## Homo sapiens Splicing factor arginine/serine-rich 3 (SFRS3)

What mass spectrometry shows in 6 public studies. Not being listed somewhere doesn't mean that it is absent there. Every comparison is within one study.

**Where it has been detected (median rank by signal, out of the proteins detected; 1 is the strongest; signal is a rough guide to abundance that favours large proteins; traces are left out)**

craniopharyngioma | rank 660 of 5300 (1 study)
T2 cells | rank 750 of 4700 (1 study)
hTERT-BJ-5ta fibroblasts | rank 660 of 2300 (1 study)
coronary artery smooth muscle cells | rank 1100 of 3600 (2 studies, 820 to 1500)
T24 cells | rank 2500 of 5700 (1 study)